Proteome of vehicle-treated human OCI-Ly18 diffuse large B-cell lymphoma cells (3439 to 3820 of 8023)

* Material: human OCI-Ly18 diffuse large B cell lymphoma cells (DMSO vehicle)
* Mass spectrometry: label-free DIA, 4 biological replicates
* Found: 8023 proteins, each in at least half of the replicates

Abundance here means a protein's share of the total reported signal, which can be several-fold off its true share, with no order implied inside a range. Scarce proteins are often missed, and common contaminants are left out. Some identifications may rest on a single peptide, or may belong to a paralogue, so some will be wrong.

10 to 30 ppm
Gene name	Accession
AAMDC	Q9H7C9
ABCC1	P33527
ABHD11	Q8NFV4
ABL1	P00519
ABR	Q12979
ABRACL	Q9P1F3
ABRAXAS2	Q15018
ACTR10	Q9NZ32
ACTR5	Q9H9F9
ADO	Q96SZ5
ADPRS	Q9NX46
AFF1	P51825
ALG1	Q9BT22
ALG6	Q9Y672
ANKRD28	O15084
AP4E1	Q9UPM8
ARIH2	O95376
ARL6IP4	Q66PJ3
ARMC10	Q8N2F6
ARMCX3	Q9UH62
ASCC1	Q8N9N2
ASMTL	O95671
ATG101	Q9BSB4
ATG13	O75143
ATG2A	Q2TAZ0
ATP2B1	P20020
ATP6V1D	Q9Y5K8
ATPAF1	Q5TC12
BAG5	Q9UL15
BAZ2A	Q9UIF9
BEND3	Q5T5X7
BLK	P51451
BLOC1S3	Q6QNY0
BORCS6	Q96GS4
BPGM	P07738
BRAP	Q7Z569
BRD2	P25440
BRD7	Q9NPI1
BRD8	Q9H0E9
BUB1B	O60566
BUD23	O43709
C1orf52	Q8N6N3
CAMK2G	Q13555
CAST	P20810
CBR3	O75828
CBR4	Q8N4T8
CBS	P35520
CBX2	Q14781
CC2D1A	Q6P1N0
CCDC88A	Q3V6T2
CCS	O14618
CD59	P13987
CDCA7L	Q96GN5
CDK5RAP2	Q96SN8
CEP97	Q8IW35
CERS6	Q6ZMG9
CFDP1	Q9UEE9
CGAS	Q8N884
CHAF1A	Q13111
CHD1	O14646
CIT	O14578
CLASRP	Q8N2M8
CLCN3	P51790
CMTR1	Q8N1G2
CNOT2	Q9NZN8
COG6	Q9Y2V7
COG8	Q96MW5
COIL	P38432
COMMD2	Q86X83
COMT	P21964
COQ5	Q5HYK3
COX7B	P24311
CPPED1	Q9BRF8
CPT2	P23786
CREG1	O75629
CROCC	Q5TZA2
CSNK1D	P48730
CTH	P32929
CUTA	O60888
CWF19L2	Q2TBE0
CYB5R2	Q6BCY4
CYP20A1	Q6UW02
DAAM1	Q9Y4D1
DAD1	P61803
DAGLB	Q8NCG7
DCP1B	Q8IZD4
DCUN1D5	Q9BTE7
DHODH	Q02127
DHPS	P49366
DHTKD1	Q96HY7
DHX36	Q9H2U1
DHX37	Q8IY37
DMAP1	Q9NPF5
DNAJC1	Q96KC8
DNAJC3	Q13217
DNASE2	O00115
DPAGT1	Q9H3H5
DPF2	Q92785
DPY19L1	Q2PZI1
DTX3L	Q8TDB6
DUSP3	P51452
DYNLRB1	Q9NP97
DYRK1A	Q13627
ECI2	O75521
EEF2K	O00418
EHBP1L1	Q8N3D4
EIF4ENIF1	Q9NRA8
EMC2	Q15006
ENTR1	Q96C92
ERI1	Q8IV48
ERMP1	Q7Z2K6
FAM193A	P78312
FASTKD1	Q53R41
FBXO38	Q6PIJ6
FCHO1	O14526
FLAD1	Q8NFF5
FOXJ3	Q9UPW0
FPGS	Q05932
FSAF1	Q8NDD1
GAA	P10253
GAB1	Q13480
GALM	Q96C23
GCSH	P23434
GDAP1	Q8TB36
GEMIN8	Q9NWZ8
GFM2	Q969S9
GGA3	Q9NZ52
GID8	Q9NWU2
GLA	P06280
GMPPA	Q96IJ6
GPAT4	Q86UL3
GPCPD1	Q9NPB8
GPHN	Q9NQX3
GPRASP2	Q96D09
GSK3B	P49841
GSTZ1	O43708
GTPBP10	A4D1E9
GYS1	P13807
HAUS5	O94927
HECTD3	Q5T447
HERC2	O95714
HIGD2A	Q9BW72
HIP1	O00291
HS1BP3	Q53T59
HSF1	Q00613
HSPA13	P48723
IAH1	Q2TAA2
IFT172	Q9UG01
IKBKG	Q9Y6K9
IMPDH1	P20839
INPP5B	P32019
IRF2BP1	Q8IU81
IRF4	Q15306
IRGQ	Q8WZA9
ISCU	Q9H1K1
ISG20	Q96AZ6
ISOC2	Q96AB3
ITGAL	P20701
ITM2C	Q9NQX7
KDM2A	Q9Y2K7
KIAA1143	Q96AT1
KIF1B	O60333
KMT2D	O14686
KNOP1	Q1ED39
KNSTRN	Q9Y448
KPNA6	O60684
L3MBTL2	Q969R5
LARS2	Q15031
LEMD2	Q8NC56
LLGL1	Q15334
LPCAT3	Q6P1A2
LRCH3	Q96II8
LRRC58	Q96CX6
LRRC8C	Q8TDW0
LZIC	Q8WZA0
MACF1	Q9UPN3
MAGED1	Q9Y5V3
MALT1	Q9UDY8
MAN1A1	P33908
MAN2A1	Q16706
MAP2K7	O14733
MARCHF5	Q9NX47
MARK3	P27448
MAVS	Q7Z434
MEAF6	Q9HAF1
MED12	Q93074
MED15	Q96RN5
MED4	Q9NPJ6
MEN1	O00255
METTL14	Q9HCE5
MGST2	Q99735
MIEF1	Q9NQG6
MIOS	Q9NXC5
MLST8	Q9BVC4
MPHOSPH6	Q99547
MPRIP	Q6WCQ1
MRFAP1	Q9Y605
MRPL54	Q6P161
MRPS24	Q96EL2
MRTFB	Q9ULH7
MSL2	Q9HCI7
MT-ND5	P03915
MTHFS	P49914
MTHFSD	Q2M296
MTPN	P58546
MTRR	Q9UBK8
MYO1G	B0I1T2
NABP2	Q9BQ15
NADSYN1	Q6IA69
NARS2	Q96I59
NCF1	P14598
NDUFS4	O43181
NFRKB	Q6P4R8
NIN	Q8N4C6
NME7	Q9Y5B8
NOCT	Q9UK39
NOP9	Q86U38
NR2C2AP	Q86WQ0
NSMCE1	Q8WV22
NSUN5	Q96P11
NT5C	Q8TCD5
PARP2	Q9UGN5
PCCA	P05165
PDIA5	Q14554
PDP1	Q9P0J1
PEX14	O75381
PEX16	Q9Y5Y5
PEX19	P40855
PFKFB2	O60825
PHLPP1	O60346
PIK3C2B	O00750
PMF1	Q6P1K2
PMS2	P54278
POGK	Q9P215
POGLUT1	Q8NBL1
POLR2J/POLR2J2/POLR2J3	P52435
POLR3C	Q9BUI4
POLR3E	Q9NVU0
PPIE	Q9UNP9
PPIP5K2	O43314
PPP1R2	P41236
PPP4C	P60510
PPP4R2	Q9NY27
PRKCI	P41743
PTBP2	Q9UKA9
PTPRCAP	Q14761
PUM2	Q8TB72
PURB	Q96QR8
PUS7	Q96PZ0
PUS7L	Q9H0K6
PXMP2	Q9NR77
PYCR1	P32322
RAB24	Q969Q5
RAB39B	Q96DA2
RABEP2	Q9H5N1
RABGEF1	Q9UJ41
RABL3	Q5HYI8
RANBP9	Q96S59
RASA2	Q15283
RASGRP2	Q7LDG7
RB1CC1	Q8TDY2
RBM19	Q9Y4C8
RBM41	Q96IZ5
RBMX2	Q9Y388
RDH14	Q9HBH5
RDX	P35241
REXO4	Q9GZR2
RFWD3	Q6PCD5
RGS10	O43665
RHOT1	Q8IXI2
RNASEL	Q05823
RNF113A	O15541
RNF214	Q8ND24
RNGTT	O60942
RPE	Q96AT9
RPP40	O75818
RRP36	Q96EU6
SAP30	O75446
SARS2	Q9NP81
SBF1	O95248
SCARB1	Q8WTV0
SCD5	Q86SK9
SCRN1	Q12765
SDF4	Q9BRK5
SENP1	Q9P0U3
SENP3	Q9H4L4
SENP7	Q9BQF6
SF3B5	Q9BWJ5
SFSWAP	Q12872
SH2B1	Q9NRF2
SH3BP1	Q9Y3L3
SIT1	Q9Y3P8
SKA3	Q8IX90
SKIC2	Q15477
SLC12A2	P55011
SLC2A5	P22732
SLC38A5	Q8WUX1
SLC39A14	Q15043
SLC44A1	Q8WWI5
SLC4A1AP	Q9BWU0
SLFN13	Q68D06
SLMAP	Q14BN4
SMARCD1	Q96GM5
SMG9	Q9H0W8
SMIM12	Q96EX1
SNAP29	O95721
SPINT2	O43291
SPTLC2	O15270
SQLE	Q14534
SRFBP1	Q8NEF9
SSH2	Q76I76
STARD7	Q9NQZ5
STEEP1	Q9H5V9
STX5	Q13190
STXBP1	P61764
STXBP3	O00186
STXBP5	Q5T5C0
SUN1	O94901
SUN2	Q9UH99
SYNE3	Q6ZMZ3
TAF4	O00268
TAOK1	Q7L7X3
TBC1D1	Q86TI0
TCEAL3	Q969E4
TFB2M	Q9H5Q4
TFCP2	Q12800
TFE3	P19532
TGFBR1	P36897
TIMM17A	Q99595
TIMM29	Q9BSF4
TLK2	Q86UE8
TMEM131L	A2VDJ0
TMEM14C	Q9P0S9
TMEM214	Q6NUQ4
TMEM41A	Q96HV5
TMEM41B	Q5BJD5
TOE1	Q96GM8
TONSL	Q96HA7
TOR1AIP2	Q8NFQ8
TOX4	O94842
TRAF6	Q9Y4K3
TRIM24	O15164
TRIP12	Q14669
TRMT13	Q9NUP7
TRMT2A	Q8IZ69
TRRAP	Q9Y4A5
TSPO	P30536
TTC39C	Q8N584
TTI2	Q6NXR4
UBE2D1	P51668
UBE2Q1	Q7Z7E8
UBE4A	Q14139
UBFD1	O14562
UIMC1	Q96RL1
USP15	Q9Y4E8
USP22	Q9UPT9
USP8	P40818
UTP25	Q68CQ4
UTRN	P46939
VCPIP1	Q96JH7
VKORC1L1	Q8N0U8
VPS16	Q9H269
VPS26B	Q4G0F5
VPS37A	Q8NEZ2
VPS41	P49754
VWA8	A3KMH1
WASH3P/WASH2P	C4AMC7
WDR37	Q9Y2I8
WDR6	Q9NNW5
WWP2	O00308
XPNPEP3	Q9NQH7
YTHDF1	Q9BYJ9
ZC3HC1	Q86WB0
ZCRB1	Q8TBF4
ZDHHC13	Q8IUH4
ZNF131	P52739
ZNF267	Q14586
ZNF362	Q5T0B9
ZNF93	P35789
ZNHIT6	Q9NWK9
ZYX	Q15942
ZZEF1	O43149